TVP23B, Golgi apparatus membrane protein TVP23 homolog B in Homo sapiens

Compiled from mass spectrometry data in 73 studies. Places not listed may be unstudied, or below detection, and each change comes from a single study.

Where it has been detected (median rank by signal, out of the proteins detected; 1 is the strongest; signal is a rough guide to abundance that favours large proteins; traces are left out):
  exocrine pancreas  no. 2000 of 6700 (1 study)
  OVCAR-3 cells  no. 2200 of 7300 (1 study)
  pancreatic islets  no. 2300 of 6900 (1 study)
  OV231 cells  no. 2400 of 7200 (1 study)
  OV81.2 cells  no. 2900 of 7200 (1 study)
  pancreatic neuroendocrine neoplasm  no. 3100 of 7000 (1 study)
  Huh7 cells  no. 3100 of 7200 (5 studies, 1800 to 5400)
  induced hepatocytes  no. 2900 of 5900 (1 study)
  Huh7 cells (Homo sapiens with SARS coronavirus)  no. 3200 of 6500 (1 study)
  MDA-MB-231 cells  no. 3900 of 9300 (2 studies, 3000 to 4800)
  articular chondrocytes  no. 3600 of 7200 (1 study)
  N/TERT-1 keratinocytes  no. 3500 of 6900 (1 study)
  placenta barrier model  no. 3600 of 7000 (1 study)
  blood outgrowth endothelial cells  no. 3900 of 8300 (1 study)
  HepG2 cells  no. 4000 of 8200 (5 studies, 2900 to 5500)
  umbilical vein endothelial cells  no. 3600 of 6200 (2 studies, 3100 to 4100)
  A549 cells (Homo sapiens with Human adenovirus C serotype 5)  no. 3400 of 5600 (1 study)
  AMO-1 cells  no. 3300 of 5300 (1 study)
  cultured adipocytes  no. 3500 of 6000 (1 study)
  liver endothelial cells  no. 4200 of 8400 (1 study)
  iPSC-derived cardioids  no. 3100 of 4600 (1 study)
  cardiac endothelial cells  no. 4200 of 8400 (1 study)
  PEO1 cells  no. 3700 of 6300 (1 study)
  lung endothelial cells  no. 4400 of 8500 (1 study)
  GSC456 glioblastoma stem cells  no. 4000 of 7000 (1 study)
  HPAF-II cells  no. 3400 of 4900 (1 study)
  liver  no. 3400 of 4900 (1 study)
  aortic endothelial cells  no. 4500 of 8600 (1 study)
  brain endothelial cells  no. 4500 of 8500 (1 study)
  NCI-H2030 cells  no. 3900 of 6200 (1 study)
  kidney endothelial cells  no. 4600 of 8500 (1 study)
  A375 cells  no. 3900 of 6100 (1 study)
  SW480 cells  no. 4500 of 7900 (1 study)
  SW620 cells  no. 4500 of 7900 (1 study)
  NB1 cells  no. 4100 of 6700 (1 study)
  A549 cells  no. 4500 of 7700 (6 studies, 1800 to 6600)
  HUVEC  no. 4700 of 8500 (1 study)
  kidney tubular epithelial cells  no. 5000 of 9200 (1 study)
  low-grade serous ovarian carcinoma cell lines  no. 3800 of 5500 (1 study)
  thoracic aorta  no. 4300 of 6800 (1 study)
  BE(2)-C cells  no. 4500 of 7400 (1 study)
  Flp-In T-REx 293 cells  no. 4800 of 8300 (1 study)
  LPS141 cells  no. 4300 of 6600 (1 study)
  HEK293T cells  no. 4800 of 8100 (4 studies, 3600 to 6100)
  OVCAR-8 cells  no. 4200 of 6000 (1 study)
  ovarian tumor  no. 5400 of 8900 (1 study)
  fibroblasts  no. 5000 of 7600 (1 study)
  HEK293 cells  no. 5400 of 9000 (4 studies, 3900 to 7500)
  PANC-1 cells  no. 5300 of 7800 (3 studies, 3800 to 5700)
  endothelial colony forming cells  no. 5500 of 8300 (1 study)
  induced neurons  no. 5200 of 7600 (1 study)
  1321N1 cells  no. 6400 of 11000 (1 study)
  MDA-MB-468 cells  no. 6500 of 11000 (1 study)
  HT-29 cells  no. 6200 of 9400 (2 studies, 6100 to 6200)
  prostate cancer cells  no. 6500 of 9600 (1 study)
  colorectal tumor  no. 6700 of 10000 (1 study)
  LS180 cells  no. 7500 of 11000 (1 study)

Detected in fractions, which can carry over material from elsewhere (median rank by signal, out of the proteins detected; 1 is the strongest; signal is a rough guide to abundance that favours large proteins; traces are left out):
  SK-N-AS cells, plasma membrane  no. 870 of 4400 (1 study)
  SH-SY5Y cells, plasma membrane  no. 1300 of 4600 (1 study)

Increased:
  primary B cells isolated from human peripheral blood and cultured; EBV infection (2 days) vs uninfected: 2× (n=3)
  primary B cells isolated from human peripheral blood and cultured; EBV infection (4 days) vs uninfected: 2.5× (n=3)
  primary B cells isolated from human peripheral blood and cultured; EBV infection (7 days) vs uninfected: 2.3× (n=3)
  primary B cells isolated from human peripheral blood and cultured; EBV infection (14 days) vs uninfected: 2.9× (n=3)
  primary B cells isolated from human peripheral blood and cultured; EBV infection (28 days) vs uninfected: 3.8× (n=3)
  human HEK293 wild-type cells; hypoxia (1% O2, 1 week) vs normoxia (21% O2): 1.9× (n=3)
  induced hepatocytes differentiated from human iPSCs in culture vs human induced pluripotent stem cells; induced hepatocytes vs iPSCs, both control: 4.3× (n=5)
  human iPSC-derived cells carrying doxycycline-inducible NGN2, cultured feeder-free; day 14 of neuronal induction vs undifferentiated iPSCs: quantified only in Day 14 neurons (n=3)
  liver tissue from patients with hepatocellular carcinoma; hepatocellular carcinoma tumor vs adjacent non-tumor tissue: 2× (n=124)
  human LNCaP prostate cancer cells vs human RWPE-1 benign prostate epithelial cells; LNCaP prostate cancer cells vs benign RWPE-1 cells, both in MEM: 1.6× (n=3)
  human LNCaP cells grown in charcoal-stripped serum medium; 10 nM R1881 vs ethanol vehicle: 2.1× (n=3)
  human OMM2.5 uveal melanoma cells expressing Cas9 with a doxycycline-inducible CDS2 sgRNA; doxycycline-induced CDS2 knockout vs DMSO vehicle: 1.4× (n=3)
  in vitro differentiated human SGBS adipocytes; 10 µM TBBPA vs DMSO (8 days): 2.4× (n=4)
  human SW620 colorectal adenocarcinoma cells; Pladienolide B (1.5 nM, 48 h) vs untreated: 1.3× (n=3)

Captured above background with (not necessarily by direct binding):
  streptavidin pull-downs from human cells with doxycycline-induced NRAS Q61R expression after 14 days of senescence induction; 673A-MA probe pull-down vs DMSO no-probe control: quantified only in 673A-MA probe (n=4)

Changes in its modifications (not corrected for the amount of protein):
  K192 ubiquitylation (GlyGly on lysine) (Q9NYZ1): left atrial appendage tissue of patients undergoing cardiac valve surgery; atrial fibrillation vs sinus rhythm: 2.8× higher (n=3)
  S6 phosphorylation (Q9NYZ1): human OVCAR5 ovarian cancer cells; cisplatin for 24 h vs untreated, V5 control cells: 3.2× higher (n=4)
  T199 phosphorylation (Q9NYZ1): human skin-derived mast cells cultured from skin; SCF (8 min) vs untreated: 6.3× higher (n=3)